== FLNC Filamin C, Bos taurus ==

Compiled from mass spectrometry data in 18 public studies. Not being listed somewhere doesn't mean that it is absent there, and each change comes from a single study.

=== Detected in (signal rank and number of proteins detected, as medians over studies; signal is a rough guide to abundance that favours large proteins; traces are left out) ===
• MDBK cells; rank 7 of 3100 (1 study)
• MDBK cells (Bos taurus with Caprine alphaherpesvirus 1); rank 7 of 3100 (1 study)
• longissimus thoracis muscle; rank 20 of 600 (1 study)
• skeletal muscle; rank 48 of 580 (2 studies, 24 to 71)
• blastocyst; rank 100 of 2200 (2 studies, 54 to 150)
• arcuate nucleus; rank 160 of 4300 (1 study)
• granulosa cells; rank 160 of 4100 (1 study)
• endometrial epithelial cells; rank 100 of 1700 (1 study)
• myoblasts; rank 510 of 4800 (1 study)
• testis; rank 1300 of 4400 (1 study)
• rumen epithelium; rank 1200 of 3000 (1 study)
• kidney; rank 3000 of 5200 (1 study)

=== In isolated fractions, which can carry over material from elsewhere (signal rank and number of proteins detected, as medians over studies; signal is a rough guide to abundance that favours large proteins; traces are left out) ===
• lens cortex, insoluble fraction; rank 67 of 1200 (1 study)
• oviduct, decellularized extracellular matrix; rank 160 of 2500 (1 study)
• lens cortex, soluble fraction; rank 120 of 710 (1 study)
• ovarian medulla, decellularized extracellular matrix; rank 330 of 2200 (1 study)
• ovarian cortex, decellularized extracellular matrix; rank 390 of 1900 (1 study)
• endometrium, decellularized extracellular matrix; rank 400 of 1900 (1 study)
• heart, mitochondria; rank 750 of 3500 (1 study)

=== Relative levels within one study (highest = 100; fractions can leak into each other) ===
• oviduct decellularized extracellular matrix 100, ovarian medulla decellularized extracellular matrix 34, ovarian cortex decellularized extracellular matrix 26, endometrium decellularized extracellular matrix 23

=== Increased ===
• injury plus cytokines vs untreated [culture medium of knee articular cartilage explants from 1-2-week-old calves]: 3.7x (n=3)
• blastocyst vs 8-12 cell stage [pools of 4 in vivo-developed embryos from Holstein donor cows]: 22x (n=4)
• conventional differentiation medium vs undifferentiated myoblasts in myoblast medium [primary bovine myoblast lines derived from skeletal muscle and expanded in culture]: 3.5x (n=2)

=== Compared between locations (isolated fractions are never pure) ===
• endometrium vs oviduct [Bos taurus decellularized extracellular matrix]: 4.1x lower (n=10)
• outer cortex region 1 vs outer cortex region 2 [insoluble fraction of lens cortex fiber cells from bovine lenses]: 1.7x lower (n=4)